## Nfs1 (Cysteine desulfurase) in Mus musculus (entries 1 to 177 of 355)

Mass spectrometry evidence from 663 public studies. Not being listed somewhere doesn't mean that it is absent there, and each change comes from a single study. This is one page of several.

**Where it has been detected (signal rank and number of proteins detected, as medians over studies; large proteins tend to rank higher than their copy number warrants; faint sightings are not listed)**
  γδT17 cells; no. 230 of 6100 (1 study)
  kidney tubules; no. 600 of 6100 (2 studies, 580 to 610)
  right ventricle; no. 650 of 4800 (4 studies, 600 to 880)
  left ventricle; no. 710 of 4700 (6 studies, 590 to 1100)
  left atrium; no. 770 of 5300 (2 studies, 640 to 890)
  right atrium; no. 800 of 5500 (2 studies, 690 to 920)
  heart left ventricle; no. 580 of 2900 (7 studies, 440 to 1500)
  hepatoma cells; no. 1000 of 8600 (1 study)
  Purkinje cells; no. 580 of 2600 (1 study)
  skeletal muscle fibers; no. 520 of 1800 (1 study)
  type II pneumocytes; no. 490 of 1600 (1 study)
  naive CD4+ T cells; no. 790 of 4200 (2 studies, 740 to 840)
  heart infarct border zone; no. 670 of 2900 (1 study)
  thalamus; no. 1200 of 8800 (1 study)
  oocytes and preimplantation embryos; no. 660 of 2600 (1 study)
  heart; no. 790 of 3700 (32 studies, middle half 590 to 950)
  gastric epithelial cells; no. 870 of 4400 (1 study)
  gonadal adipose tissue; no. 1100 of 6400 (1 study)
  kidney; no. 950 of 4800 (28 studies, middle half 700 to 1100)
  midbrain; no. 980 of 5100 (1 study)
  sperm; no. 930 of 4200 (3 studies, 730 to 1000)
  mini-oocytes; no. 1100 of 6000 (1 study)
  large intestine; no. 1200 of 7300 (1 study)
  T cells; no. 1200 of 6100 (3 studies, 1100 to 3500)
  full-grown oocytes; no. 880 of 3200 (2 studies, 820 to 940)
  late 2-cell embryo; no. 1100 of 5200 (2 studies, 1100 to 1200)
  colon epithelial cells; no. 1200 of 5800 (4 studies, 910 to 1400)
  diaphragm; no. 1200 of 6100 (1 study)
  liver-recruited macrophages; no. 1100 of 4600 (1 study)
  hepatocytes; no. 1100 of 4900 (4 studies, 680 to 1400)
  MIN6 cells; no. 1200 of 5600 (2 studies, 1100 to 1400)
  visceral adipose tissue; no. 1300 of 6300 (2 studies, 720 to 1900)
  MII oocytes; no. 1200 of 5200 (3 studies, 790 to 1500)
  late 1-cell embryo; no. 1200 of 5200 (2 studies, 1100 to 1400)
  muscle-tendon junction; no. 1000 of 3400 (1 study)
  cardiomyocytes; no. 730 of 1800 (3 studies, 520 to 970)
  adipose tissue; no. 1400 of 6500 (1 study)
  Y1 cells; no. 1000 of 3400 (1 study)
  hypothalamus; no. 1400 of 6000 (7 studies, 1200 to 2000)
  ovary; no. 1500 of 6900 (2 studies, 820 to 2100)
  soleus muscle; no. 1200 of 4500 (6 studies, 930 to 1300)
  intestinal crypts; no. 1200 of 4100 (1 study)
  bone marrow-derived macrophages (Mus musculus with Mycobacterium avium); no. 850 of 2100 (1 study)
  2-cell embryo; no. 800 of 1800 (2 studies, 790 to 800)
  subcutaneous adipose tissue; no. 1500 of 6200 (2 studies, 1100 to 1900)
  alveolar type 2 cells; no. 1100 of 3700 (1 study)
  germinal vesicle oocytes; no. 1200 of 3800 (2 studies, 900 to 1400)
  striatum; no. 1400 of 5100 (9 studies, middle half 1000 to 1400)
  distal colon; no. 1500 of 6000 (1 study)
  liver; no. 1300 of 4800 (85 studies, middle half 1100 to 1600)
  neural stem cells; no. 1200 of 4000 (3 studies, 600 to 2000)
  brown adipose tissue; no. 1300 of 4500 (10 studies, middle half 1100 to 1400)
  8-cell embryo; no. 850 of 1900 (4 studies, 700 to 1200)
  colon epithelium (Mus musculus with Citrobacter rodentium); no. 1500 of 6300 (1 study)
  prefrontal cortex; no. 1500 of 5600 (4 studies, 900 to 1700)
  reprogrammed hepatocytes; no. 1200 of 3800 (1 study)
  kidney glomerulus; no. 1800 of 8800 (1 study)
  cancer-associated fibroblasts; no. 1500 of 5500 (1 study)
  kidney (Mus musculus with Mouse kidney parvovirus); no. 900 of 2100 (1 study)
  4-cell embryo; no. 820 of 1700 (4 studies, 680 to 1000)
  fibroblasts; no. 1600 of 6400 (2 studies, 1300 to 1800)
  1-cell embryo; no. 890 of 2000 (2 studies, 880 to 910)
  tendon; no. 1200 of 3600 (1 study)
  frontal cortex; no. 1500 of 5400 (2 studies, 1400 to 1500)
  proximal colon; no. 1600 of 5900 (1 study)
  orthotopic ovarian tumor; no. 620 of 930 (1 study)
  pulmonary artery smooth muscle cells; no. 960 of 2200 (1 study)
  immortalized macrophages; no. 1200 of 3400 (2 studies, 900 to 1500)
  J774A.1 cells; no. 1600 of 5900 (1 study)
  kidney medullary cells; no. 1400 of 4200 (1 study)
  mIMCD-3 cells; no. 1500 of 5100 (2 studies, 1400 to 1600)
  B16-F10 cells; no. 1800 of 7400 (1 study)
  cerebral cortex; no. 1600 of 5600 (12 studies, middle half 1400 to 1900)
  lymph node T cells; no. 1800 of 7000 (1 study)
  round spermatids; no. 1700 of 6100 (2 studies, 1400 to 1900)
  gastrocnemius muscle; no. 1300 of 3800 (4 studies, 1200 to 1500)
  dorsal root ganglion; no. 1900 of 7900 (3 studies, 1500 to 2400)
  lung adenocarcinoma cells; no. 1600 of 5500 (1 study)
  immortalized bone marrow-derived macrophages; no. 1400 of 4400 (5 studies, 1100 to 2300)
  bone marrow-derived dendritic cells (Mus musculus with Murine coronavirus); no. 1100 of 2600 (1 study)
  activated splenocytes; no. 1500 of 5000 (1 study)
  kidney cortex; no. 900 of 1700 (2 studies, 860 to 940)
  oocytes; no. 980 of 2000 (7 studies, 490 to 1200)
  forebrain; no. 1900 of 7600 (1 study)
  ileum; no. 1700 of 6100 (1 study)
  skeletal muscle; no. 1300 of 3600 (13 studies, middle half 1100 to 1900)
  marginal zone B cells; no. 1500 of 4900 (1 study)
  splenic marginal zone B cells; no. 1500 of 4900 (1 study)
  BV-2 cells; no. 1700 of 6100 (4 studies, 1300 to 2900)
  hippocampus; no. 1500 of 4400 (38 studies, middle half 1200 to 1900)
  stomach; no. 1900 of 7700 (3 studies, 1000 to 3000)
  metaphase II oocytes; no. 900 of 1600 (1 study)
  EpH4 cells; no. 960 of 1800 (1 study)
  olfactory bulb; no. 1400 of 3600 (3 studies, 1300 to 1500)
  forebrain excitatory neurons; no. 1600 of 4700 (1 study)
  spermatocytes; no. 1900 of 7000 (1 study)
  lung fibroblasts; no. 2000 of 7100 (1 study)
  quadriceps muscle; no. 1300 of 3100 (3 studies, 1100 to 1400)
  cortico-hippocampal neurons; no. 1400 of 3800 (1 study)
  subcutaneous white adipose tissue; no. 1800 of 6100 (3 studies, 1200 to 2600)
  dentate gyrus; no. 1400 of 3800 (2 studies, 1400 to 1500)
  intestinal organoids; no. 1600 of 4600 (3 studies)
  LM3 cells; no. 1800 of 5800 (1 study)
  glomerulus; no. 1500 of 4200 (5 studies, 1400 to 2100)
  glomeruli; no. 2400 of 9700 (1 study)
  nucleus accumbens; no. 1400 of 3600 (2 studies, 1100 to 1800)
  pancreas; no. 2100 of 7400 (2 studies, 1900 to 2300)
  podocytes; no. 1800 of 5500 (2 studies, 1500 to 2000)
  morula; no. 1200 of 2400 (4 studies, 770 to 1300)
  Hoxb8-FL cells; no. 1200 of 2600 (1 study)
  brain; no. 1600 of 4400 (45 studies, middle half 1400 to 1800)
  colon (Mus musculus with Citrobacter rodentium); no. 1700 of 4700 (1 study)
  brainstem; no. 1700 of 5000 (2 studies, 1400 to 2100)
  mesangial cells; no. 1500 of 3500 (1 study)
  IMG microglial cells; no. 2200 of 7700 (2 studies, 1900 to 2500)
  cortex; no. 1600 of 4200 (3 studies, 1400 to 4100)
  embryo; no. 1800 of 5400 (2 studies, 960 to 2700)
  ML-1 cells; no. 2100 of 7000 (1 study)
  spleen B cells; no. 1900 of 5900 (2 studies, 1600 to 2300)
  KP-1 cells; no. 1500 of 3600 (1 study)
  triceps brachii muscle; no. 1100 of 2000 (1 study)
  brain endothelial cells; no. 1700 of 4300 (5 studies, 1200 to 2000)
  Ba/F3 cells; no. 1900 of 5300 (2 studies, 1500 to 2300)
  cerebellum; no. 1800 of 4500 (10 studies, middle half 1600 to 2000)
  muscle; no. 1500 of 3500 (2 studies, 700 to 2400)
  intestinal epithelial cells; no. 2200 of 7300 (1 study)
  GT1-7 cells; no. 1600 of 3700 (1 study)
  inhibitory forebrain neurons; no. 1600 of 3800 (1 study)
  NCU10K cells; no. 1600 of 3600 (1 study)
  circle of Willis; no. 1700 of 4000 (1 study)
  blastocyst; no. 1800 of 4300 (4 studies, 1200 to 1900)
  bEnd.3 cells; no. 2000 of 5300 (2 studies, 1300 to 2600)
  alveolar macrophages; no. 1700 of 4000 (1 study)
  primary hepatocytes; no. 1900 of 4900 (2 studies, 1600 to 2200)
  B16 cells; no. 2000 of 5600 (1 study)
  hippocampal neurons; no. 2300 of 7300 (2 studies, 2100 to 2500)
  primary neurons; no. 2600 of 9200 (1 study)
  B cells; no. 2100 of 6000 (3 studies, 1500 to 2400)
  RAW264.7 cells; no. 2000 of 5300 (3 studies, 1500 to 2100)
  testis; no. 2000 of 5500 (8 studies, middle half 1600 to 2600)
  lung neutrophils; no. 1700 of 3800 (1 study)
  bone marrow-derived dendritic cells; no. 1500 of 2900 (2 studies, 1000 to 1900)
  microglia; no. 2000 of 5600 (10 studies, middle half 1700 to 2400)
  naive CD8+ T cells; no. 1900 of 4700 (2 studies, 1600 to 2100)
  CD4+ T cells; no. 2300 of 7100 (7 studies, 330 to 3700)
  pancreatic cancer organoids; no. 2000 of 5100 (1 study)
  spinal cord macrophages; no. 2500 of 8400 (1 study)
  preCFU-E bone marrow progenitors; no. 1900 of 4400 (1 study)
  colon absorptive progenitor cells; no. 1100 of 1600 (1 study)
  bone marrow; no. 2500 of 7600 (2 studies, 1400 to 3500)
  hematopoietic progenitor cells; no. 2300 of 6600 (1 study)
  iKras PDAC cells; no. 2000 of 5100 (1 study)
  astrocytes; no. 2300 of 6800 (2 studies, 1100 to 3600)
  thoracic aorta; no. 2500 of 7900 (1 study)
  cortical neurons (Mus musculus with West Nile virus); no. 2000 of 4800 (1 study)
  CD8+ T cells; no. 2300 of 6500 (14 studies, middle half 2000 to 2800)
  epididymal white adipose tissue; no. 2100 of 5500 (4 studies, 1800 to 2600)
  spermatogonia; no. 2200 of 5900 (2 studies, 2000 to 2400)
  lymph node fibroblastic reticular cells; no. 1500 of 2800 (1 study)
  reticulocytes; no. 1400 of 2500 (1 study)
  pancreatic islets; no. 2200 of 5900 (5 studies, 1200 to 2800)
  small intestine epithelium; no. 1900 of 4200 (2 studies, 1700 to 2000)
  peritoneal macrophages; no. 2400 of 6800 (1 study)
  KPK cells; no. 1700 of 3700 (1 study)
  spinal cord stem cell cultures; no. 2000 of 4900 (1 study)
  Neuro-2a cells; no. 2400 of 6900 (3 studies, 2000 to 2800)
  preosteoclasts; no. 2200 of 5600 (1 study)
  C2C12 myotubes; no. 1800 of 3700 (4 studies, 1400 to 2200)
  cultured hippocampal neurons; no. 1900 of 4400 (1 study)
  lung; no. 2200 of 5800 (15 studies, middle half 1700 to 2900)
  primary myoblasts; no. 2100 of 5000 (2 studies, 1500 to 2600)
  blood progenitor cells; no. 2700 of 8300 (1 study)
  induced regulatory T cells; no. 1800 of 3800 (1 study)
  spleen; no. 2400 of 6600 (11 studies, middle half 1700 to 2900)
  tenocytes; no. 2300 of 6200 (1 study)
  Hoxb8-derived macrophages; no. 2100 of 5100 (2 studies, 2100 to 2200)
  small cell lung cancer cells; no. 2300 of 5700 (1 study)